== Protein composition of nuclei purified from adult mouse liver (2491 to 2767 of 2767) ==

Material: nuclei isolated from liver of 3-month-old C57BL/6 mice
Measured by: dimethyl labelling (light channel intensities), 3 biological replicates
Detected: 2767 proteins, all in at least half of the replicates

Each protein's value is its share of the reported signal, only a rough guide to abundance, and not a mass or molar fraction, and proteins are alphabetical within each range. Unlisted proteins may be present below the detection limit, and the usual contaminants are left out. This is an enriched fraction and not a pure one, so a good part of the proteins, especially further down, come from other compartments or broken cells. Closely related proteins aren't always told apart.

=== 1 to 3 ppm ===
Symbol	Protein id	Description	Annotated in
Abhd11	Q8K4F5	sn-1-specific diacylglycerol lipase ABHD11	mitochondrion
Acy1	A0A1L1SRC1	N-acyl-aliphatic-L-amino acid amidohydrolase	
Add1	Q9QYC0	Alpha-adducin	cytoplasm and cytoskeleton
Aff4	Q9ESC8	AF4/FMR2 family member 4	nucleus and chromosome
Ago1	Q8CJG1	Protein argonaute-1	cytoplasm and p-body
Ahsa2	Q8N9S3	Activator of 90 kDa heat shock protein ATPase homolog 2	
Aip	O08915	AH receptor-interacting protein	cytoplasm
Akr1c12	Q9JLI0	Aldo-keto reductase a	
Alg2	Q9DBE8	Alpha-1,3/1,6-mannosyltransferase ALG2	endoplasmic reticulum
Anapc1	P53995	Anaphase-promoting complex subunit 1	
Ankrd11	E9Q4F7	Ankyrin repeat domain-containing protein 11	nucleus
Anxa1	P10107	Annexin A1	nucleus and cytoplasm
Apol9b	Q8C7I4	Apolipoprotein L 9b	
Arl1	P61211	ADP-ribosylation factor-like protein 1	Golgi and membrane
Arl6ip5	Q8R5J9	PRA1 family protein 3	endoplasmic reticulum and cell membrane
Arpc1a	Q9R0Q6	Actin-related protein 2/3 complex subunit 1A	cytoplasm and cytoskeleton
Arsb	P50429	Arylsulfatase B	lysosome and cell surface
Atm	Q62388	Serine-protein kinase ATM	nucleus and cytoplasmic vesicle
Bach1	P97302	Transcription regulator protein BACH1	nucleus
Bap1	Q99PU7	Ubiquitin carboxyl-terminal hydrolase BAP1	cytoplasm and nucleus
Btd	Q8CIF4	Biotinidase	secreted and extracellular space
C1qa	P98086	Complement C1q subcomponent subunit A	secreted and cell surface
C6	E9Q6D8	Complement component C6	secreted and target cell membrane
Ccnc	Q62447	Cyclin-C	nucleus
Ccnq	Q8QZR8	Cyclin-Q	
Cd36	Q08857	Platelet glycoprotein 4	cell membrane and apical cell membrane
Cdipt	Q8VDP6	CDP-diacylglycerol--inositol 3-phosphatidyltransferase	endoplasmic reticulum and cell membrane
Cdk10	Q3UMM4	Cyclin-dependent kinase 10	cytoplasm and cytoskeleton
Cdo1	P60334	Cysteine dioxygenase type 1	
Cfb	P04186	Complement factor B	secreted and cell surface
Chrac1	Q9JKP8	Chromatin accessibility complex protein 1	nucleus
Cic	Q924A2	Protein capicua homolog	nucleus
Clic1	Q9Z1Q5	Chloride intracellular channel protein 1	nucleus and cytoplasm
Clint1	Q99KN9	Clathrin interactor 1	cytoplasm and perinuclear region
Commd9	Q8K2Q0	COMM domain-containing protein 9	nucleus and cytoplasmic vesicle
Coq6	Q8R1S0	Ubiquinone biosynthesis monooxygenase COQ6, mitochondrial	mitochondrion and Golgi
Coro1a	O89053	Coronin-1A	cytoplasm and cytoskeleton
Crkl	P47941	Crk-like protein	
Ctdp1	Q7TSG2	RNA polymerase II subunit A C-terminal domain phosphatase	nucleus and cytoplasm
Ctnnd1	P30999	Catenin delta-1	cell junction and adherens junction
Cybc1	Q3TYS2	Cytochrome b-245 chaperone 1	endoplasmic reticulum
Cyp2a4	P15392	Cytochrome P450 2A4	endoplasmic reticulum and microsome membrane
Cyp7a1	Q64505	Cytochrome P450 7A1	endoplasmic reticulum and microsome membrane
Dbnl	Q62418	Drebrin-like protein	cytoplasm and cytoskeleton
Dcaf13	Q6PAC3	DDB1- and CUL4-associated factor 13	nucleus and nucleolus
Dctn5	Q9QZB9	Dynactin subunit 5	cytoplasm and cytoskeleton
Ddx6	P54823	Probable ATP-dependent RNA helicase DDX6	cytoplasm and p-body
Dhrs7b	Q99J47	Dehydrogenase/reductase SDR family member 7B	endoplasmic reticulum
Dhx30	Q99PU8	ATP-dependent RNA helicase DHX30	cytoplasm and mitochondrion
Dnmt1	P13864	DNA (cytosine-5)-methyltransferase 1	nucleus and cytoplasm
Drosha	Q5HZJ0	Ribonuclease 3	nucleus and nucleolus
Dync1li2	Q6PDL0	Cytoplasmic dynein 1 light intermediate chain 2	cytoplasm and cytoskeleton
E2f3	O35261	Transcription factor E2F3	nucleus
Edc4	Q3UJB9	Enhancer of mRNA-decapping protein 4	cytoplasm and p-body
Egfr	Q01279	Epidermal growth factor receptor	cell membrane and endoplasmic reticulum
Eif2ak2	Q03963	Interferon-induced, double-stranded RNA-activated protein kinase	cytoplasm and nucleus
Eif4a3l1	E9PV04	Eukaryotic initiation factor 4A-III	
Epm2aip1	Q8VEH5	EPM2A-interacting protein 1	endoplasmic reticulum
Ero1a	Q8R180	ERO1-like protein alpha	endoplasmic reticulum and Golgi
Exoc8	Q6PGF7	Exocyst complex component 8	cytoplasm and perinuclear region
Faf1	P54731	FAS-associated factor 1	nucleus
Fahd1	Q8R0F8	Oxaloacetate tautomerase FAHD1, mitochondrial	mitochondrion and cytoplasm
Fam120b	Q6RI63	Constitutive coactivator of peroxisome proliferator-activated receptor gamma	nucleus
Fmr1	P35922	Fragile X messenger ribonucleoprotein 1	cytoplasm and cytoplasmic ribonucleoprotein granule
Gabbr1	Q9WV18	Gamma-aminobutyric acid type B receptor subunit 1	cell membrane and postsynaptic cell membrane
Gba1	P17439	Lysosomal acid glucosylceramidase	lysosome
Gcfc2	Q8BKT3	Intron Large complex component GCFC2	nucleus and nucleoplasm
Gchfr	P99025	GTP cyclohydrolase 1 feedback regulatory protein	nucleus and cytoplasm
Gigyf2	Q6Y7W8	GRB10-interacting GYF protein 2	
Gne	Q91WG8	Bifunctional UDP-N-acetylglucosamine 2-epimerase/N-acetylmannosamine kinase	cytoplasm and cytosol
Golph3	Q9CRA5	Golgi phosphoprotein 3	Golgi and mitochondrion
Grsf1	Q8C5Q4	G-rich sequence factor 1	mitochondrion
Gss	P51855	Glutathione synthetase	
Gusb	P12265	Beta-glucuronidase	lysosome and endoplasmic reticulum
H2-Q7/H2-Q9/H2-Q8	P14429	H-2 class I histocompatibility antigen, Q7 alpha chain	membrane
Hdhd2	Q3UGR5	Haloacid dehalogenase-like hydrolase domain-containing protein 2	
Hint3	Q9CPS6	Adenosine 5'-monophosphoramidase HINT3	cytoplasm and nucleus
Hmbox1	Q8BJA3	Homeobox-containing protein 1	nucleus and cytoplasm
Homer1	Q9Z2Y3	Homer protein homolog 1	cytoplasm and postsynaptic density
Hook3	Q8BUK6	Protein Hook homolog 3	cytoplasm and cytoskeleton
Hp	Q61646	Haptoglobin	secreted
Hrg	Q9ESB3	Histidine-rich glycoprotein	secreted
Hsbp1	Q9CQZ1	Heat shock factor-binding protein 1	nucleus
Huwe1	Q7TMY8	E3 ubiquitin-protein ligase HUWE1	cytoplasm and nucleus
Ide	Q9JHR7	Insulin-degrading enzyme	cytoplasm and cytosol
Ido2	Q8R0V5	Indoleamine 2,3-dioxygenase 2	
Ighv1-72	P06328	Ig heavy chain V region 1-72	
Inhca	Q9DBD0	Inhibitor of carbonic anhydrase	secreted
Iqgap1	Q9JKF1	Ras GTPase-activating-like protein IQGAP1	cell membrane and nucleus
Isg20l2	Q3U1G5	Interferon-stimulated 20 kDa exonuclease-like 2	nucleus and nucleolus
Itih2	Q61703	Inter-alpha-trypsin inhibitor heavy chain H2	secreted
Itih4	A6X935	Inter alpha-trypsin inhibitor, heavy chain 4	secreted
Kansl2	Q8BQR4	KAT8 regulatory NSL complex subunit 2	nucleus and mitochondrion
Kansl3	A2RSY1	KAT8 regulatory NSL complex subunit 3	nucleus and mitochondrion
Kat8	Q9D1P2	Histone acetyltransferase KAT8	nucleus and chromosome
Kctd12	Q6WVG3	BTB/POZ domain-containing protein KCTD12	presynaptic cell membrane and postsynaptic cell membrane
Kdm3b	Q6ZPY7	Lysine-specific demethylase 3B	nucleus
Kdm6a/Uty	O70546	Lysine-specific demethylase 6A	nucleus
Klc4	Q9DBS5	Kinesin light chain 4	cytoplasm and cytoskeleton
Kmt2b	O08550	Histone-lysine N-methyltransferase 2B	nucleus
Kras/Hras/Nras	P32883	GTPase KRas	cell membrane and endomembrane system
Larp4b	Q6A0A2	La-related protein 4B	cytoplasm and cytosol
Ldah	Q8BVA5	Lipid droplet-associated hydrolase	lipid droplet and endoplasmic reticulum
Letm1	Q9Z2I0	Mitochondrial proton/calcium exchanger protein	mitochondrion
Lmf2	Q8C3X8	Lipase maturation factor 2	endoplasmic reticulum
Lpgat1	Q91YX5	Acyl-CoA:lysophosphatidylglycerol acyltransferase 1	endoplasmic reticulum
Lpp	Q8BFW7	Lipoma-preferred partner homolog	nucleus and cytoplasm
Lrrc47	Q505F5	Leucine-rich repeat-containing protein 47	
Lsm11	Q8BUV6	U7 snRNA-associated Sm-like protein LSm11	nucleus
Ltn1	Q6A009	E3 ubiquitin-protein ligase listerin	cytoplasm and cytosol
Man2b1	O09159	Lysosomal alpha-mannosidase	lysosome
Map4k5	Q8BPM2	Mitogen-activated protein kinase kinase kinase kinase 5	cytoplasm
Mavs	Q8VCF0	Mitochondrial antiviral-signaling protein	mitochondrion and peroxisome
Mcat	Q8R3F5	Malonyl-CoA-acyl carrier protein transacylase, mitochondrial	mitochondrion
Me2	Q99KE1	NAD-dependent malic enzyme, mitochondrial	mitochondrion
Med28	Q920D3	Mediator of RNA polymerase II transcription subunit 28	nucleus and cytoplasm
Mllt10	O54826	Protein AF-10	nucleus
Mrps22	Q9CXW2	Small ribosomal subunit protein mS22	mitochondrion
Naa25	Q8BWZ3	N-alpha-acetyltransferase 25, NatB auxiliary subunit	cytoplasm
Naglu	O88325	Alpha-N-acetylglucosaminidase	
Nampt	Q99KQ4	Nicotinamide phosphoribosyltransferase	nucleus and cytoplasm
Naxe	Q8K4Z3	NAD(P)H-hydrate epimerase	mitochondrion and secreted
Ndufa13	Q9ERS2	NADH dehydrogenase [ubiquinone] 1 alpha subcomplex subunit 13	mitochondrion and nucleus
Ndufb5	Q9CQH3	NADH dehydrogenase [ubiquinone] 1 beta subcomplex subunit 5, mitochondrial	mitochondrion
Ndufs4	Q9CXZ1	NADH dehydrogenase [ubiquinone] iron-sulfur protein 4, mitochondrial	mitochondrion
Nop9	Q8BMC4	Nucleolar protein 9	
Npepl1	Q6NSR8	Probable aminopeptidase NPEPL1	
Nr1h3	Q9Z0Y9	Oxysterols receptor LXR-alpha	nucleus and cytoplasm
Nr2f2	P43135	COUP transcription factor 2	nucleus
Nrde2	Q80XC6	Nuclear exosome regulator NRDE2	nucleus and nucleolus
Nsun5	Q8K4F6	28S rRNA (cytosine-C(5))-methyltransferase	nucleus and nucleolus
Ntmt1	Q8R2U4	N-terminal Xaa-Pro-Lys N-methyltransferase 1	nucleus
Ostf1	Q62422	Osteoclast-stimulating factor 1	cytoplasm
Otub1	Q7TQI3	Ubiquitin thioesterase OTUB1	cytoplasm
Otud3	B1AZ99	OTU domain-containing protein 3	cytoplasm and nucleus
P4htm	Q8BG58	Transmembrane prolyl 4-hydroxylase	endoplasmic reticulum
Pacsin3	Q99JB8	Protein kinase C and casein kinase II substrate protein 3	cytoplasm and cell membrane
Pcbd2	Q9CZL5	Pterin-4-alpha-carbinolamine dehydratase 2	
Pcgf6	Q99NA9	Polycomb group RING finger protein 6	nucleus
Pck2	Q8BH04	Phosphoenolpyruvate carboxykinase [GTP], mitochondrial	mitochondrion
Pdcd7	Q9WTY1	Programmed cell death protein 7	nucleus
Pdhx	Q8BKZ9	Pyruvate dehydrogenase protein X component, mitochondrial	mitochondrion
Pfdn2	O70591	Prefoldin subunit 2	nucleus and cytoplasm
Pgap1	Q3UUQ7	GPI inositol-deacylase	endoplasmic reticulum
Pgls	Q9CQ60	6-phosphogluconolactonase	cytoplasm
Pigr	O70570	Polymeric immunoglobulin receptor	cell membrane and secreted
Plin3	Q9DBG5	Perilipin-3	lipid droplet and endosome membrane
Plod3	Q9R0E1	Multifunctional procollagen lysine hydroxylase and glycosyltransferase LH3	rough endoplasmic reticulum and endoplasmic reticulum
Pno1	Q9CPS7	RNA-binding protein PNO1	nucleus and nucleolus
Pole3	Q9JKP7	DNA polymerase epsilon subunit 3	nucleus
Polr1g	Q76KJ5	DNA-directed RNA polymerase I subunit RPA34	nucleus and nucleolus
Polr3c	Q9D483	DNA-directed RNA polymerase III subunit RPC3	nucleus
Ppp6r3	Q922D4	Serine/threonine-protein phosphatase 6 regulatory subunit 3	cytoplasm and nucleus
Prpf39	Q8K2Z2	Pre-mRNA-processing factor 39	nucleus
Prr12	E9PYL2	Proline-rich protein 12	nucleus and postsynaptic density
Ptcd3	Q14C51	Small ribosomal subunit protein mS39	mitochondrion
Ptpa	P58389	Serine/threonine-protein phosphatase 2A activator	cytoplasm and nucleus
Ptpn1	P35821	Tyrosine-protein phosphatase non-receptor type 1	endoplasmic reticulum
Pym1	Q8CHP5	Partner of Y14 and mago	cytoplasm and nucleus
Q3TEI4	Q3TEI4	Uncharacterized protein C15orf39 homolog	
Rab32	Q9CZE3	Ras-related protein Rab-32	mitochondrion and cytoplasmic vesicle
Rab3gap2	Q8BMG7	Rab3 GTPase-activating protein non-catalytic subunit	cytoplasm and endoplasmic reticulum
Rac1/Rac2	P63001	Ras-related C3 botulinum toxin substrate 1	cell membrane and melanosome
Rapgef4	Q9EQZ6	Rap guanine nucleotide exchange factor 4	cytoplasm and membrane
Recql5	Q8VID5	ATP-dependent DNA helicase Q5	nucleus and nucleoplasm
Rfc3	Q8R323	Replication factor C subunit 3	nucleus
Rmdn3	Q3UJU9	Regulator of microtubule dynamics protein 3	mitochondrion and cytoplasm
Rmnd5a	Q80YQ8	E3 ubiquitin-protein ligase RMND5A	nucleus and nucleoplasm
Rpf1	Q7TND5	Ribosome production factor 1	nucleus and nucleolus
Rtf2	Q99K95	Replication termination factor 2	chromosome
Senp1	P59110	Sentrin-specific protease 1	nucleus and cytoplasm
Serpinf1	P97298	Pigment epithelium-derived factor	secreted and melanosome
Sgta	Q8BJU0	Small glutamine-rich tetratricopeptide repeat-containing protein alpha	cytoplasm and nucleus
Skic3	F8VPK0	Superkiller complex protein 3	cytoplasm and nucleus
Slc25a22	Q9D6M3	Mitochondrial glutamate carrier 1	mitochondrion
Slc35d1	A2AKQ0	Nucleotide sugar transporter SLC35D1	endoplasmic reticulum
Slmap	Q3URD3	Sarcolemmal membrane-associated protein	cell membrane and sarcolemma
Smad2	Q62432	Mothers against decapentaplegic homolog 2	cytoplasm and nucleus
Smn1	P97801	Survival motor neuron protein	nucleus and gem
Snip1	Q8BIZ6	Smad nuclear-interacting protein 1	nucleus
Snx2	Q9CWK8	Sorting nexin-2	early endosome membrane and cell projection
Snx5	Q9D8U8	Sorting nexin-5	endosome and early endosome
Sp1	O89090	Transcription factor Sp1	nucleus and cytoplasm
Sp110	Q8BVK9	Sp110 nuclear body protein	nucleus
Sqstm1	Q64337	Sequestosome-1	cytoplasmic vesicle and autophagosome
Srpk1	O70551	SRSF protein kinase 1	cytoplasm and nucleus
Taf3	Q5HZG4	Transcription initiation factor TFIID subunit 3	nucleus
Taok3	Q8BYC6	Serine/threonine-protein kinase TAO3	cytoplasm and cell membrane
Tap1	P21958	Antigen peptide transporter 1	endoplasmic reticulum
Tcf4	Q60722	Transcription factor 4	nucleus
Terf1	P70371	Telomeric repeat-binding factor 1	nucleus and chromosome
Tmem43	Q9DBS1	Transmembrane protein 43	endoplasmic reticulum and nucleus
Tmx2	Q9D710	Thioredoxin-related transmembrane protein 2	endoplasmic reticulum and mitochondrion
Tollip	Q9QZ06	Toll-interacting protein	cytoplasm and endosome
Tor1aip2	Q8BYU6	Torsin-1A-interacting protein 2	endoplasmic reticulum and nucleus
Tpm2	P58774	Tropomyosin beta chain	cytoplasm and cytoskeleton
Trim12c	D3Z3L3	Tripartite motif-containing 12C	
Trim14	Q8BVW3	Tripartite motif-containing protein 14	mitochondrion and cytoplasmic vesicle
Tsn	Q62348	Translin	cytoplasm and nucleus
Tubb1	A2AQ07	Tubulin beta-1 chain	cytoplasm and cytoskeleton
Twf1	Q91YR1	Twinfilin-1	cytoplasm and cytoskeleton
Txnrd2	Q9JLT4	Thioredoxin reductase 2, mitochondrial	mitochondrion
Ube4a	E9Q735	Ubiquitin conjugation factor E4 A	cytoplasm
Ubn2	Q80WC1	Ubinuclein-2	
Usp48	Q3V0C5	Ubiquitin carboxyl-terminal hydrolase 48	cytoplasm and nucleus
Vnn1	Q9Z0K8	Pantetheinase	cell membrane
Vps28	Q9D1C8	Vacuolar protein sorting-associated protein 28 homolog	cell membrane and late endosome membrane
Vps36	Q91XD6	Vacuolar protein-sorting-associated protein 36	cytoplasm and endosome
Vrk1	Q80X41	Serine/threonine-protein kinase VRK1	nucleus and cytoplasm
Washc4	Q3UMB9	WASH complex subunit 4	early endosome
Wdr45	Q91VM3	WD repeat domain phosphoinositide-interacting protein 4	preautophagosomal structure and cytoplasm
Wwp2	Q9DBH0	NEDD4-like E3 ubiquitin-protein ligase WWP2	nucleus
Xrcc4	Q924T3	DNA repair protein XRCC4	nucleus and chromosome
Ythdf3	Q8BYK6	YTH domain-containing family protein 3	cytoplasm and cytosol
Zbtb1	Q91VL9	Zinc finger and BTB domain-containing protein 1	nucleus and nucleoplasm
Zbtb33	Q8BN78	Transcriptional regulator Kaiso	nucleus
Zfp266	E9Q2S7	Zinc finger protein 266	
Zg16	Q8K0C5	Zymogen granule membrane protein 16	secreted and extracellular space
Zmat5	Q9CQR5	Zinc finger matrin-type protein 5	nucleus
Zmym3	Q9JLM4	Zinc finger MYM-type protein 3	nucleus
Znf687	Q9D2D7	Zinc finger protein 687	cytoplasm and nucleus
Zrsr2-ps1	Q64707	U2 small nuclear ribonucleoprotein auxiliary factor 35 kDa subunit-related protein 2-like	nucleus

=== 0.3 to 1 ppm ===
Gene name	Accession	Description	Annotated in
Adh4	Q9QYY9	All-trans-retinol dehydrogenase [NAD(+)] ADH4	cytoplasm
Anapc5	Q8BTZ4	Anaphase-promoting complex subunit 5	nucleus and cytoplasm
Cdk5	P49615	Cyclin-dependent kinase 5	nucleus and cytoplasm
Chd1l	Q9CXF7	Chromodomain-helicase-DNA-binding protein 1-like	nucleus and chromosome
Cp	Q61147	Ceruloplasmin	secreted
Ctnna2	Q61301	Catenin alpha-2	cell membrane and cytoplasm
Ddx20	Q9JJY4	Probable ATP-dependent RNA helicase DDX20	cytoplasm and nucleus
Ddx52	Q8K301	Probable ATP-dependent RNA helicase DDX52	nucleus and nucleolus
Depdc7	Q91WS7	DEP domain-containing protein 7	
Dnm1l	Q8K1M6	Dynamin-1-like protein	cytoplasm and cytosol
Esr1	P19785	Estrogen receptor	nucleus and cytoplasm
Fhip2a	Q8CDM8	FHF complex subunit HOOK interacting protein 2A	
Hspa14	Q99M31	Heat shock 70 kDa protein 14	cytoplasm and cytosol
Ibtk	Q6ZPR6	Inhibitor of Bruton tyrosine kinase	cytoplasm and membrane
Ice2	Q3UZ18	Little elongation complex subunit 2	nucleus
Ilvbl	Q8BU33	2-hydroxyacyl-CoA lyase 2	endoplasmic reticulum
Ino80	Q6ZPV2	Chromatin-remodeling ATPase INO80	cytoplasm and nucleus
Kif2a	P28740	Kinesin-like protein KIF2A	cytoplasm and cytoskeleton
Kmt2d	Q6PDK2	Histone-lysine N-methyltransferase 2D	nucleus
Larp1b	Q3TQS1	La ribonucleoprotein 1B	
Lsg1	Q3UM18	Large subunit GTPase 1 homolog	cytoplasm and endoplasmic reticulum
Lta4h	P24527	Leukotriene A-4 hydrolase	cytoplasm
Manba	Q8K2I4	Beta-mannosidase	lysosome
Mapk14	P47811	Mitogen-activated protein kinase 14	cytoplasm and nucleus
Mbip	Q99LQ1	MAP3K12-binding inhibitory protein 1	nucleus and cytoplasm
Med13l	Q6JPI3	Mediator of RNA polymerase II transcription subunit 13-like	nucleus
Mndal	D0QMC3	Myeloid cell nuclear differentiation antigen-like protein	nucleus
Mrpl10	Q3TBW2	Large ribosomal subunit protein uL10m	mitochondrion
Mtnd4	P03911	NADH-ubiquinone oxidoreductase chain 4	mitochondrion
Mvd	Q99JF5	Diphosphomevalonate decarboxylase	cytoplasm
Ndufs6	P52503	NADH dehydrogenase [ubiquinone] iron-sulfur protein 6, mitochondrial	mitochondrion
Nt5c	Q9JM14	5'(3')-deoxyribonucleotidase, cytosolic type	cytoplasm
Paxip1	Q6NZQ4	PAX-interacting protein 1	nucleus and chromosome
Polr3a	B2RXC6	DNA-directed RNA polymerase	
Ppip5k2/Ppip5k1	Q6ZQB6	Inositol hexakisphosphate and diphosphoinositol-pentakisphosphate kinase 2	cytoplasm and cytosol
Pxk	Q8BX57	PX domain-containing protein kinase-like protein	cytoplasm and cell membrane
Pxn	Q8VI36	Paxillin	cytoplasm and cytoskeleton
Qser1	A0A338P6K9	Glutamine and serine-rich protein 1	chromosome
Selenoi	Q80TA1	Ethanolaminephosphotransferase 1	endoplasmic reticulum
Shoc2	O88520	Leucine-rich repeat protein SHOC-2	cytoplasm and nucleus
Smarcad1	Q04692	SWI/SNF-related matrix-associated actin-dependent regulator of chromatin subfamily A containing DEAD/H box 1	nucleus and chromosome
Snx27	Q3UHD6	Sorting nexin-27	early endosome membrane and cytoplasm
Stab2	Q8R4U0	Stabilin-2	cytoplasm and cell membrane
Tia1	P52912	Cytotoxic granule associated RNA binding protein TIA1	nucleus and cytoplasm
Timm44	O35857	Mitochondrial import inner membrane translocase subunit TIM44	mitochondrion
Tlcd2	Q8VC26	TLC domain-containing protein 2	cell membrane
Tln2	Q71LX4	Talin-2	cytoplasm and cell junction
Tor1b	Q9ER41	Torsin-1B	endoplasmic reticulum and nucleus
Tsnax	Q9QZE7	Translin-associated protein X	cytoplasm and perinuclear region
Ubxn7	Q6P5G6	UBX domain-containing protein 7	nucleus
Usp19	Q3UJD6	Ubiquitin carboxyl-terminal hydrolase 19	endoplasmic reticulum
Washc5	Q8C2E7	WASH complex subunit 5	cytoplasm and cytosol
Wdr11	Q8K1X1	WD repeat-containing protein 11	cytoplasm and cytoskeleton
Xpc	P51612	DNA repair protein complementing XP-C cells homolog	nucleus and chromosome
Xpnpep3	B7ZMP1	Xaa-Pro aminopeptidase 3	mitochondrion and cytoplasm